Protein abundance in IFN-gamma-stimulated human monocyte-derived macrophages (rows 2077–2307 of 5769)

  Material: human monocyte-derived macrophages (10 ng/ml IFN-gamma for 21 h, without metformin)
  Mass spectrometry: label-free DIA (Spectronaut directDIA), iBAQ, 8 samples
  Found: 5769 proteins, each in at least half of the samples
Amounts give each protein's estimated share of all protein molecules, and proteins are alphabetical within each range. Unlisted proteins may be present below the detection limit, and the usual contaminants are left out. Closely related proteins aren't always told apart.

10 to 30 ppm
gene_name	description
ABCC1	Multidrug resistance-associated protein 1
ACE	Angiotensin-converting enzyme
ACOT1	Acyl-coenzyme A thioesterase 1
ACOT7	Cytosolic acyl coenzyme A thioester hydrolase
ADPRH	ADP-ribosylhydrolase ARH1
AIFM2	Ferroptosis suppressor protein 1
ALDH6A1	Methylmalonate-semialdehyde/malonate-semialdehyde dehydrogenase [acylating], mitochondrial
ALDH7A1	Alpha-aminoadipic semialdehyde dehydrogenase
ANKRD44	Serine/threonine-protein phosphatase 6 regulatory ankyrin repeat subunit B
ANO6	Anoctamin-6
ARHGAP30	Rho GTPase-activating protein 30
ARL3	ADP-ribosylation factor-like protein 3
ARPC1A	Actin-related protein 2/3 complex subunit 1A
ATP2A3	Sarcoplasmic/endoplasmic reticulum calcium ATPase 3
BCAS2	Pre-mRNA-splicing factor SPF27
BCL2L13	Bcl-2-like protein 13
BICD2	Protein bicaudal D homolog 2
BIN1	Myc box-dependent-interacting protein 1
BORCS6	BLOC-1-related complex subunit 6
BROX	BRO1 domain-containing protein BROX
CAMK1D	Calcium/calmodulin-dependent protein kinase type 1D
CARHSP1	Calcium-regulated heat-stable protein 1
CARS1	Cysteine--tRNA ligase, cytoplasmic
CASP8	Caspase-8
CC2D1B	Coiled-coil and C2 domain-containing protein 1B
CCDC50	Coiled-coil domain-containing protein 50
CCDC6	Coiled-coil domain-containing protein 6
CCDC93	Coiled-coil domain-containing protein 93
CD180	CD180 antigen
CD302	CD302 antigen
CD83	CD83 antigen
CELF1	CUGBP Elav-like family member 1
CERT1	Ceramide transfer protein
CFL2	Cofilin-2
CHTOP	Chromatin target of PRMT1 protein
CLPB	Mitochondrial disaggregase
CMAS	N-acylneuraminate cytidylyltransferase
COMMD2	COMM domain-containing protein 2
COPS5	COP9 signalosome complex subunit 5
COPS8	COP9 signalosome complex subunit 8
CRYBG1	Beta/gamma crystallin domain-containing protein 1
CTNNBL1	Beta-catenin-like protein 1
CTTN	Src substrate cortactin
CUL1	Cullin-1
CUL2	Cullin-2
CUX1	Protein CASP
CYTH4	Cytohesin-4
DARS2	Aspartate--tRNA ligase, mitochondrial
DCUN1D1	DCN1-like protein 1
DDX23	Probable ATP-dependent RNA helicase DDX23
DDX39A	ATP-dependent RNA helicase DDX39A
DECR2	Peroxisomal 2,4-dienoyl-CoA reductase [(3E)-enoyl-CoA-producing]
DOCK10	Dedicator of cytokinesis protein 10
DOCK4	Dedicator of cytokinesis protein 4
DPP4	Dipeptidyl peptidase 4
DPY30	Protein dpy-30 homolog
DRG1	Developmentally-regulated GTP-binding protein 1
DYNC1LI2	Cytoplasmic dynein 1 light intermediate chain 2
DYNLT1	Dynein light chain Tctex-type 1
EIF2B1	Translation initiation factor eIF2B subunit alpha
EMC7	Endoplasmic reticulum membrane protein complex subunit 7
EMC8	ER membrane protein complex subunit 8
EPSTI1	Epithelial-stromal interaction protein 1
ESYT2	Extended synaptotagmin-2
FAM107B	Protein FAM107B
FAM120A	Constitutive coactivator of PPAR-gamma-like protein 1
FCHO2	F-BAR domain only protein 2
FGD2	FYVE, RhoGEF and PH domain-containing protein 2
FMNL2	Formin-like protein 2
GABARAP	Gamma-aminobutyric acid receptor-associated protein
GABARAPL1	Gamma-aminobutyric acid receptor-associated protein-like 1
GABARAPL2	Gamma-aminobutyric acid receptor-associated protein-like 2
GCDH	Glutaryl-CoA dehydrogenase, mitochondrial
GCHFR	GTP cyclohydrolase 1 feedback regulatory protein
GCLM	Glutamate--cysteine ligase regulatory subunit
GHITM	Growth hormone-inducible transmembrane protein
GLG1	Golgi apparatus protein 1
GNAQ	Guanine nucleotide-binding protein G(q) subunit alpha
GON7	EKC/KEOPS complex subunit GON7
GOSR2	Golgi SNAP receptor complex member 2
GRAMD1A	Protein Aster-A
GSDMD	Gasdermin-D
GSTZ1	Maleylacetoacetate isomerase
HIBCH	3-hydroxyisobutyryl-CoA hydrolase, mitochondrial
HINT3	Adenosine 5'-monophosphoramidase HINT3
HNRNPLL	Heterogeneous nuclear ribonucleoprotein L-like
HSP90AB4P	Putative heat shock protein HSP 90-beta 4
HYPK	Huntingtin-interacting protein K
IGBP1	Immunoglobulin-binding protein 1
ILVBL	2-hydroxyacyl-CoA lyase 2
IPO5	Importin-5
IPO7	Importin-7
KMO	Kynurenine 3-monooxygenase
KPNA3	Importin subunit alpha-4
LACTB2	Endoribonuclease LACTB2
LARP1	La-related protein 1
LARS2	Leucine--tRNA ligase, mitochondrial
LNPEP	Leucyl-cystinyl aminopeptidase
LNPK	Endoplasmic reticulum junction formation protein lunapark
LSM12	Protein LSM12
LSM5	U6 snRNA-associated Sm-like protein LSm5
LYSMD2	LysM and putative peptidoglycan-binding domain-containing protein 2
MACF1	Microtubule-actin cross-linking factor 1, isoforms 1/2/3/4/5
MANBA	Beta-mannosidase
MAP2K3	Dual specificity mitogen-activated protein kinase kinase 3
MARCKSL1	MARCKS-related protein
MARK3	MAP/microtubule affinity-regulating kinase 3
MCU	Calcium uniporter protein, mitochondrial
MICAL1	[F-actin]-monooxygenase MICAL1
MIEN1	Migration and invasion enhancer 1
MMAB	Corrinoid adenosyltransferase MMAB
MRPL11	Large ribosomal subunit protein uL11m
MRPL14	Large ribosomal subunit protein uL14m
MRPL50	Large ribosomal subunit protein mL50
MRPS23	Small ribosomal subunit protein mS23
MSR1	Macrophage scavenger receptor types I and II
MT-ATP8	ATP synthase F(0) complex subunit 8
MT-ND1	NADH-ubiquinone oxidoreductase chain 1
MYADM	Myeloid-associated differentiation marker
MYO5A	Unconventional myosin-Va
NADK2	NAD kinase 2, mitochondrial
NASP	Nuclear autoantigenic sperm protein
NCBP2	Nuclear cap-binding protein subunit 2
NDUFA11	NADH dehydrogenase [ubiquinone] 1 alpha subcomplex subunit 11
NDUFB11	NADH dehydrogenase [ubiquinone] 1 beta subcomplex subunit 11, mitochondrial
NDUFB2	NADH dehydrogenase [ubiquinone] 1 beta subcomplex subunit 2, mitochondrial
NFKBIE	NF-kappa-B inhibitor epsilon
NHLRC3	NHL repeat-containing protein 3
NINJ1	Ninjurin-1
NPLOC4	Nuclear protein localization protein 4 homolog
NSUN2	RNA cytosine C(5)-methyltransferase NSUN2
NT5C2	Cytosolic purine 5'-nucleotidase
NUCKS1	Nuclear ubiquitous casein and cyclin-dependent kinase substrate 1
NUDT16	U8 snoRNA-decapping enzyme
NUFIP2	FMR1-interacting protein NUFIP2
NUP54	Nucleoporin p54
NUP58	Nucleoporin p58/p45
OAT	Ornithine aminotransferase, mitochondrial
OSBPL9	Oxysterol-binding protein-related protein 9
PARP10	Protein mono-ADP-ribosyltransferase PARP10
PCTP	Phosphatidylcholine transfer protein
PDXDC1	Pyridoxal-dependent decarboxylase domain-containing protein 1
PHGDH	D-3-phosphoglycerate dehydrogenase
PLCB3	1-phosphatidylinositol 4,5-bisphosphate phosphodiesterase beta-3
PMPCB	Mitochondrial-processing peptidase subunit beta
PMVK	Phosphomevalonate kinase
PNKD	Probable thioesterase PNKD
PNN	Pinin
PPID	Peptidyl-prolyl cis-trans isomerase D
PPIG	Peptidyl-prolyl cis-trans isomerase G
PPIL3	Peptidyl-prolyl cis-trans isomerase-like 3
PPP1R8	Nuclear inhibitor of protein phosphatase 1
PPP3R1	Calcineurin subunit B type 1
PREB	Guanine nucleotide-exchange factor SEC12
PRKAA1	5'-AMP-activated protein kinase catalytic subunit alpha-1
PRMT5	Protein arginine N-methyltransferase 5
PRNP	Major prion protein
PRPF40A	Pre-mRNA-processing factor 40 homolog A
PRPF8	Pre-mRNA-processing-splicing factor 8
PRPSAP1	Phosphoribosyl pyrophosphate synthase-associated protein 1
PTBP3	Polypyrimidine tract-binding protein 3
PTGES2	Prostaglandin E synthase 2
PUDP	Pseudouridine-5'-phosphatase
RAB4A	Ras-related protein Rab-4A
RAB7B	Ras-related protein Rab-7b
RAE1	mRNA export factor RAE1
RAP1GDS1	Rap1 GTPase-GDP dissociation stimulator 1
RASSF2	Ras association domain-containing protein 2
RBBP9	Serine hydrolase RBBP9
RBM17	Splicing factor 45
RBM25	RNA-binding protein 25
RBMS1	RNA-binding motif, single-stranded-interacting protein 1
RELB	Transcription factor RelB
RETREG3	Reticulophagy regulator 3
RIT1	GTP-binding protein Rit1
ROGDI	Protein rogdi homolog
RPA1	Replication protein A 70 kDa DNA-binding subunit
RWDD4	RWD domain-containing protein 4
SAE1	SUMO-activating enzyme subunit 1
SAFB	Scaffold attachment factor B1
SAP130	Histone deacetylase complex subunit SAP130
SAP18	Histone deacetylase complex subunit SAP18
SART1	U4/U6.U5 tri-snRNP-associated protein 1
SCO1	Protein SCO1 homolog, mitochondrial
SDF2	Stromal cell-derived factor 2
SEC23IP	SEC23-interacting protein
SELPLG	P-selectin glycoprotein ligand 1
SERPINB10	Serpin B10
SH3GLB2	Endophilin-B2
SIPA1	Signal-induced proliferation-associated protein 1
SLC27A1	Long-chain fatty acid transport protein 1
SMARCA5	SWI/SNF-related matrix-associated actin-dependent regulator of chromatin subfamily A member 5
SNRNP27	U4/U6.U5 small nuclear ribonucleoprotein 27 kDa protein
SNX18	Sorting nexin-18
SOAT1	Sterol O-acyltransferase 1
SP100	Nuclear autoantigen Sp-100
SPART	Spartin
SPR	Sepiapterin reductase
SPRYD4	SPRY domain-containing protein 4
SPTLC1	Serine palmitoyltransferase 1
SRP54	Signal recognition particle subunit SRP54
SRRM2	Serine/arginine repetitive matrix protein 2
SRSF4	Serine/arginine-rich splicing factor 4
STAM2	Signal transducing adapter molecule 2
STEAP3	Metalloreductase STEAP3
STK26	Serine/threonine-protein kinase 26
STRN	Striatin
STX8	Syntaxin-8
SUN2	SUN domain-containing protein 2
TAX1BP3	Tax1-binding protein 3
TBL2	Transducin beta-like protein 2
TCERG1	Transcription elongation regulator 1
TGFBI	Transforming growth factor-beta-induced protein ig-h3
THOC7	THO complex subunit 7
TMEM192	Transmembrane protein 192
TMT1A	Thiol S-methyltransferase TMT1A
TMX4	Thioredoxin-related transmembrane protein 4
TPMT	Thiopurine S-methyltransferase
TSNAX	Translin-associated protein X
UBA2	SUMO-activating enzyme subunit 2
UBA7	Ubiquitin-like modifier-activating enzyme 7
UBD	Ubiquitin D
UNC45A	Protein unc-45 homolog A
VBP1	Prefoldin subunit 3
VPS11	Vacuolar protein sorting-associated protein 11 homolog
VPS18	Vacuolar protein sorting-associated protein 18 homolog
VPS25	Vacuolar protein-sorting-associated protein 25
WASHC5	WASH complex subunit 5
WDR82	WD repeat-containing protein 82
XIRP1	Xin actin-binding repeat-containing protein 1
XRN2	5'-3' exoribonuclease 2